**Myo1c, Unconventional myosin-Ic in Mus musculus (entries 1 to 259 of 519)**

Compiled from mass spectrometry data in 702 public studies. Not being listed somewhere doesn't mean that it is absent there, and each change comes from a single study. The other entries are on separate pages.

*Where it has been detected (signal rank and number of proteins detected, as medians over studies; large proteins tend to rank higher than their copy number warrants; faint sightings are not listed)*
glomerular endothelial cells: no. 6 of 4000 (1 study)
glomeruli: no. 33 of 9700 (1 study)
kidney glomerulus: no. 36 of 8800 (1 study)
liver endothelial cells: no. 34 of 4100 (1 study)
liver sinusoidal endothelial cells: no. 48 of 6500 (1 study)
mesangial cells: no. 53 of 3500 (1 study)
cardiac endothelial cells: no. 45 of 2100 (1 study)
pericytes: no. 79 of 5000 (1 study)
glomerulus: no. 73 of 4200 (5 studies, 53 to 290)
nucleus pulposus: no. 79 of 4300 (1 study)
cortical astrocytes: no. 100 of 6500 (1 study)
gonadal white adipocytes: no. 120 of 7600 (1 study)
skeletal muscle endothelial cells: no. 40 of 810 (1 study)
podocytes: no. 110 of 5500 (2 studies, 57 to 150)
heart endothelial cells: no. 43 of 820 (1 study)
lung: no. 120 of 5000 (22 studies, middle half 86 to 200)
TtT/GF cells: no. 78 of 2000 (1 study)
lymph node fibroblastic reticular cells: no. 95 of 2800 (1 study)
aortic root: no. 95 of 2400 (1 study)
lung fibroblasts: no. 160 of 7100 (1 study)
gonadal adipose tissue: no. 160 of 6400 (1 study)
epididymal white adipose tissue: no. 140 of 4800 (5 studies, 52 to 180)
lung endothelial cells: no. 78 of 900 (1 study)
thoracic aorta: no. 170 of 4400 (2 studies, 140 to 210)
alveolar type 2 cells: no. 170 of 3700 (1 study)
pulmonary artery smooth muscle cells: no. 130 of 2200 (1 study)
subcutaneous white adipose tissue: no. 230 of 6100 (3 studies, 80 to 340)
iKras PDAC cells: no. 210 of 5100 (1 study)
B16-F10 cells: no. 250 of 7400 (1 study)
bEnd.3 cells: no. 220 of 5300 (2 studies, 180 to 270)
subcutaneous adipose tissue: no. 250 of 6200 (2 studies, 99 to 390)
fibroblasts: no. 260 of 6400 (2 studies, 84 to 430)
aorta: no. 220 of 3600 (5 studies, 130 to 500)
colon epithelium (Mus musculus with Citrobacter rodentium): no. 300 of 6300 (1 study)
CLU177 cells: no. 250 of 4100 (1 study)
bone marrow pro/pre-B cells: no. 250 of 4200 (1 study)
adipose tissue: no. 310 of 6500 (1 study)
skin fibroblasts: no. 290 of 5400 (1 study)
superior mesenteric artery: no. 200 of 2400 (1 study)
gonadal white adipose tissue: no. 130 of 1000 (1 study)
small mesenteric artery: no. 140 of 1100 (1 study)
forebrain: no. 370 of 7600 (1 study)
visceral adipose tissue: no. 340 of 6300 (2 studies, 110 to 570)
MH22a cells: no. 340 of 6300 (1 study)
middle cerebral artery: no. 140 of 1100 (1 study)
mIMCD-3 cells: no. 310 of 5100 (2 studies, 220 to 400)
MEF cells: no. 320 of 5100 (1 study)
dendritic cells: no. 110 of 560 (1 study)
spleen B cells: no. 360 of 5900 (2 studies, 320 to 390)
colon (Mus musculus with Citrobacter rodentium): no. 320 of 4700 (1 study)
aortic arch: no. 190 of 1700 (3 studies, 110 to 220)
submandibular gland: no. 300 of 3900 (1 study)
pancreatic cancer cells: no. 410 of 7100 (1 study)
tenocytes: no. 390 of 6200 (1 study)
C2C12 cells: no. 390 of 6100 (2 studies, 370 to 420)
embryonic fibroblasts: no. 360 of 4800 (26 studies, middle half 220 to 580)
muscle satellite cells: no. 270 of 2700 (1 study)
lung tumor: no. 380 of 5000 (2 studies, 86 to 670)
cortical thymic epithelial cells: no. 300 of 2900 (1 study)
spinal cord neural stem cells: no. 400 of 5400 (1 study)
intestinal smooth muscle: no. 170 of 960 (1 study)
B cells: no. 430 of 6000 (3 studies, 350 to 460)
cecum: no. 360 of 4200 (1 study)
sciatic nerve: no. 420 of 5500 (6 studies, 150 to 1600)
brown adipose tissue: no. 360 of 3800 (12 studies, middle half 280 to 400)
tendon: no. 320 of 3000 (2 studies, 300 to 330)
diaphragm: no. 480 of 6100 (1 study)
sublingual gland: no. 390 of 3900 (1 study)
liver-recruited macrophages: no. 420 of 4600 (1 study)
hepatocellular carcinoma tumor: no. 210 of 1100 (1 study)
cerebral microvessels: no. 310 of 2300 (1 study)
distal colon: no. 510 of 6000 (1 study)
preosteoclasts: no. 520 of 5600 (1 study)
proximal colon: no. 540 of 5900 (1 study)
paw skin: no. 590 of 6900 (2 studies, 530 to 640)
NIH-3T3 cells: no. 470 of 4300 (9 studies, middle half 340 to 540)
right atrium: no. 550 of 5500 (2 studies, 480 to 620)
large intestine: no. 640 of 7300 (1 study)
stomach: no. 660 of 7700 (3 studies, 430 to 670)
forepaw: no. 450 of 3500 (1 study)
activated B cells: no. 680 of 7800 (2 studies, 350 to 1000)
bone marrow-derived macrophages: no. 460 of 3600 (13 studies, middle half 370 to 770)
macrophages: no. 580 of 5500 (2 studies, 560 to 590)
kidney medullary cells: no. 510 of 4200 (1 study)
carotid artery: no. 140 of 300 (1 study)
Y1 cells: no. 480 of 3400 (1 study)
LM3 cells: no. 630 of 5800 (1 study)
colon: no. 480 of 3300 (12 studies, middle half 380 to 840)
alveolar macrophages: no. 530 of 4000 (1 study)
dorsal root ganglion macrophages: no. 360 of 1900 (1 study)
gastric epithelial cells: no. 550 of 4400 (1 study)
left atrium: no. 620 of 5300 (2 studies, 500 to 740)
Pfa1 cells: no. 560 of 4100 (1 study)
back skin: no. 520 of 3600 (1 study)
C2C12 myotubes: no. 540 of 3800 (3 studies, 320 to 1100)
kidney tubules: no. 690 of 6100 (2 studies, 600 to 780)
muscle stem cells: no. 700 of 5900 (2 studies, 220 to 1200)
lacrimal gland: no. 350 of 1500 (1 study)
AML12 cells: no. 580 of 4100 (3 studies, 300 to 790)
intestinal crypts: no. 560 of 3800 (2 studies, 290 to 840)
granulosa cells: no. 520 of 3200 (1 study)
ear dermis: no. 410 of 2000 (1 study)
reprogrammed hepatocytes: no. 580 of 3800 (1 study)
Hepa 1-6 cells: no. 830 of 7800 (1 study)
kidney: no. 640 of 4600 (25 studies, middle half 490 to 870)
colon epithelial cells: no. 660 of 4700 (5 studies, 360 to 2300)
B16 cells: no. 720 of 5600 (1 study)
back skin dermis: no. 420 of 1900 (1 study)
ML-1 cells: no. 810 of 7000 (1 study)
J774A.1 cells: no. 750 of 5900 (1 study)
N9 microglia: no. 800 of 6300 (1 study)
dorsal root ganglion: no. 890 of 7900 (3 studies, 290 to 910)
calvarial osteoblasts: no. 700 of 4800 (1 study)
gastruloids: no. 720 of 5000 (1 study)
muscle: no. 600 of 3500 (2 studies, 450 to 760)
EpH4 cells: no. 440 of 1800 (1 study)
type II pneumocytes: no. 410 of 1600 (1 study)
hepatoma cells: no. 960 of 8600 (1 study)
ileum: no. 640 of 3800 (2 studies, 610 to 680)
spinal cord macrophages: no. 960 of 8400 (1 study)
CT26 cells: no. 490 of 2100 (1 study)
blastocyst: no. 700 of 4300 (4 studies, 500 to 1500)
KP-1 cells: no. 640 of 3600 (1 study)
LLC cells: no. 820 of 5500 (1 study)
left ventricle: no. 760 of 4700 (6 studies, 560 to 1700)
3T3-L1 adipocytes: no. 620 of 3000 (1 study)
kidney (Mus musculus with Mouse kidney parvovirus): no. 520 of 2100 (1 study)
heart left ventricle: no. 610 of 2900 (7 studies, 210 to 2100)
induced regulatory T cells: no. 710 of 3800 (1 study)
osteoclasts: no. 690 of 3400 (1 study)
lung tumor-derived cells: no. 500 of 1800 (1 study)
jejunum: no. 880 of 5400 (3 studies, 840 to 1400)
cultured microglia: no. 1000 of 7000 (1 study)
intestinal crypt (Paneth cell-enriched): no. 380 of 1000 (1 study)
heart: no. 730 of 3600 (31 studies, middle half 440 to 1000)
cancer-associated fibroblasts: no. 910 of 5500 (1 study)
brain endothelial cells: no. 740 of 3700 (6 studies, 120 to 1000)
skin: no. 630 of 2600 (4 studies, 280 to 830)
right ventricle: no. 870 of 4800 (4 studies, 640 to 1300)
RIL-175 cells: no. 550 of 1900 (1 study)
soleus muscle: no. 850 of 4500 (6 studies, 450 to 1100)
small cell lung cancer cells: no. 960 of 5700 (1 study)
urine: no. 320 of 640 (1 study)
intestinal epithelial cells: no. 1100 of 7300 (1 study)
intestinal villus: no. 410 of 1000 (1 study)
MIN6 cells: no. 970 of 5600 (2 studies, 480 to 1500)
lung neutrophils: no. 820 of 4000 (2 studies, 130 to 1500)
cecal submucosal edema: no. 590 of 2100 (1 study)
MPC3 cells: no. 660 of 2500 (1 study)
cardiac outflow tract: no. 1000 of 6200 (1 study)
spleen: no. 1100 of 6300 (12 studies, middle half 540 to 1300)
NCU10K cells: no. 800 of 3600 (1 study)
Pfa1 embryonic fibroblasts: no. 590 of 1900 (1 study)
muscle-tendon junction: no. 780 of 3400 (1 study)
kidney cortex: no. 560 of 1700 (2 studies, 530 to 590)
circle of Willis: no. 860 of 4000 (1 study)
Th17 cells: no. 1100 of 6000 (1 study)
trachea: no. 500 of 1300 (1 study)
primary myoblasts: no. 1000 of 5000 (2 studies, 820 to 1200)
RAW264.7 cells: no. 980 of 4900 (5 studies, 450 to 1200)
hepatocytes: no. 1100 of 6600 (3 studies, 1000 to 2000)
flexor digitorum brevis muscle: no. 580 of 1700 (1 study)
cardiomyocytes: no. 610 of 1800 (3 studies, 520 to 610)
MutuDC cells: no. 1200 of 6400 (1 study)
pancreatic islets: no. 1200 of 7200 (4 studies, 580 to 1600)
spermatocytes: no. 1200 of 7000 (1 study)
late 2-cell embryo: no. 1100 of 5200 (2 studies, 1000 to 1100)
ovary: no. 1200 of 6900 (2 studies, 510 to 1900)
small intestine: no. 1200 of 6000 (2 studies, 820 to 1600)
NSC-34 cells: no. 1200 of 6300 (1 study)
skeletal muscle: no. 930 of 3500 (14 studies, middle half 670 to 1100)
lung adenocarcinoma cells: no. 1200 of 5500 (1 study)
peritoneal exudate cells: no. 1100 of 4700 (1 study)
extensor digitorum longus muscle: no. 970 of 3400 (2 studies, 760 to 1200)
late 1-cell embryo: no. 1200 of 5200 (2 studies)
peritoneal macrophages: no. 1400 of 6800 (1 study)
thymus: no. 1500 of 7800 (3 studies, 1300 to 2400)
bone marrow-derived dendritic cells: no. 910 of 2900 (2 studies, 850 to 960)
cornea: no. 540 of 1000 (2 studies, 480 to 590)
triceps brachii muscle: no. 770 of 2000 (1 study)
marginal zone B cells: no. 1200 of 4900 (1 study)
splenic marginal zone B cells: no. 1200 of 4900 (1 study)
ileum (Mus musculus with Schistosoma mansoni): no. 580 of 1100 (1 study)
peritoneal mast cells: no. 1200 of 4700 (1 study)
CGR8 cells: no. 1400 of 6000 (1 study)
pre-B cells: no. 970 of 3000 (2 studies, 950 to 1000)
blood basophils: no. 1100 of 3700 (1 study)
Hoxb8-derived macrophages: no. 1300 of 5100 (2 studies, 1200 to 1400)
bone marrow-derived dendritic cells (Mus musculus with Murine coronavirus): no. 920 of 2600 (1 study)
pancreas: no. 1600 of 7400 (2 studies, 1000 to 2100)
liver: no. 1300 of 4800 (85 studies, middle half 890 to 1700)
MII oocytes: no. 1300 of 5200 (2 studies, 1200 to 1500)
E0771 cells: no. 1400 of 6000 (1 study)
abscess interface (Mus musculus with Staphylococcus aureus): no. 880 of 2200 (1 study)
IMG microglial cells: no. 1700 of 7700 (2 studies, 1600 to 1700)
lymph node T cells: no. 1600 of 7000 (1 study)
RAW264.7 cells (Mus musculus with Streptococcus suis): no. 1000 of 2800 (1 study)
sperm: no. 1300 of 4600 (2 studies, 590 to 2000)
heart infarct border zone: no. 1000 of 2900 (1 study)
mammary tumor cells: no. 1000 of 2800 (2 studies, 700 to 1300)
prostate: no. 1100 of 3100 (2 studies, 950 to 1300)
T-cell blasts: no. 1300 of 4100 (1 study)
splenic red pulp macrophages: no. 1600 of 6400 (1 study)
quadriceps muscle: no. 1100 of 3100 (3 studies, 850 to 1600)
kidney abscess (Mus musculus with Staphylococcus aureus): no. 940 of 2100 (1 study)
gastrocnemius muscle: no. 1100 of 3100 (6 studies, 980 to 1600)
Ba/F3 cells: no. 1500 of 4900 (3 studies, 1100 to 1700)
immortalized macrophages: no. 1200 of 3400 (2 studies, 910 to 1500)
pancreatic cancer organoids: no. 1500 of 5100 (1 study)
Th2 cells: no. 1800 of 7200 (2 studies, 1600 to 2000)
microglia: no. 1600 of 6100 (8 studies, middle half 1400 to 2600)
intestine: no. 1800 of 7600 (3 studies, 1800 to 3000)
intestinal organoids: no. 1600 of 5300 (2 studies, 830 to 2300)
lineage-negative bone marrow cells: no. 1300 of 4000 (1 study)
blood myeloid cells: no. 1700 of 6000 (1 study)
testis: no. 1600 of 5500 (8 studies, middle half 1300 to 2300)
mast cells: no. 1900 of 6600 (1 study)
tibialis anterior muscle: no. 1000 of 2000 (3 studies, 930 to 1100)
synovial fluid: no. 1100 of 2000 (1 study)
bone marrow: no. 1600 of 4400 (4 studies, 1300 to 1900)
immortalized bone marrow-derived macrophages: no. 1600 of 4400 (5 studies, 790 to 2600)
BMA3.1A7 cells: no. 1800 of 5500 (1 study)
bone marrow neutrophils: no. 1600 of 4100 (2 studies)
thalamus: no. 2300 of 8800 (1 study)
astrocytes: no. 2100 of 6800 (2 studies, 1000 to 3100)
embryonic stem cells: no. 1800 of 5000 (24 studies, middle half 1200 to 2100)
γδT17 cells: no. 2000 of 6100 (1 study)
bone marrow-derived macrophages (Mus musculus with Mycobacterium avium): no. 1200 of 2100 (1 study)
preMegE bone marrow progenitors: no. 1700 of 4200 (1 study)
activated CD4+ T cells: no. 1800 of 4600 (2 studies, 850 to 2700)
KPK cells: no. 1600 of 3700 (1 study)
bone marrow inflammatory monocytes: no. 2100 of 6700 (1 study)
olfactory bulb: no. 1600 of 3600 (3 studies, 1500 to 3200)
calvaria: no. 1800 of 4600 (1 study)
cerebrospinal fluid: no. 1400 of 2800 (1 study)
C2C12 myoblasts: no. 1100 of 1700 (1 study)
BV-2 cells: no. 2200 of 6200 (3 studies, 1200 to 2700)
blood progenitor cells: no. 2500 of 8300 (1 study)
cytotoxic T cells: no. 2300 of 6800 (3 studies, 2200 to 2800)
CD8+ T cells: no. 2400 of 7100 (9 studies, middle half 1900 to 3300)
preCFU-E bone marrow progenitors: no. 1900 of 4400 (1 study)
Neuro-2a cells: no. 2400 of 6900 (3 studies, 2200 to 2500)
cortical GFP-negative cells: no. 1800 of 3900 (2 studies, 1600 to 2100)
hippocampal neurons: no. 2500 of 7300 (2 studies, 1800 to 3300)
reticulocytes: no. 1500 of 2500 (1 study)
T cells: no. 2300 of 6100 (3 studies, 1800 to 3700)
pancreatic ductal adenocarcinoma xenograft (Homo sapiens with Mus musculus): no. 1600 of 2800 (1 study)
peripheral nerve: no. 1700 of 2900 (1 study)
embryo: no. 2200 of 5400 (2 studies, 1800 to 2700)
spermatogonia: no. 2400 of 5900 (2 studies, 1700 to 3100)
small intestine epithelium: no. 2000 of 4200 (2 studies, 1400 to 2600)
Hoxb8-derived neutrophils: no. 1900 of 3900 (1 study)
Paneth cells (Mus musculus with Salmonella enterica): no. 2100 of 4600 (1 study)
forearm bone: no. 2500 of 6400 (1 study)
CD4+ T cells: no. 2700 of 7100 (7 studies, 1200 to 3500)
neuroblastoma tumor: no. 3000 of 8200 (2 studies, 2100 to 3800)
oocytes: no. 2000 of 3700 (3 studies, 1100 to 2200)
AML cells: no. 2500 of 5600 (1 study)
Paneth cells: no. 2300 of 4600 (1 study)